# AIMP2 – Aminoacyl tRNA synthase complex-interacting multifunctional protein 2, Equus caballus

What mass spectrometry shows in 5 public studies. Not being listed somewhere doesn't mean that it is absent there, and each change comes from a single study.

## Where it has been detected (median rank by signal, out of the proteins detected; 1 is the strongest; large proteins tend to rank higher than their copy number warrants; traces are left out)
articular cartilage; #1200 of 3000 (1 study)
endometrium; #1100 of 2000 (1 study)
left atrium; #1800 of 4500 (1 study)
myofibroblasts; #1500 of 3200 (1 study)
right ventricle; #2000 of 4600 (1 study)
left ventricle; #2000 of 4500 (1 study)
common digital extensor tendon; #2000 of 3800 (1 study)
superficial digital flexor tendon; #2200 of 4600 (1 study)
right atrium; #2300 of 4800 (1 study)
deep digital flexor tendon; #2300 of 3900 (1 study)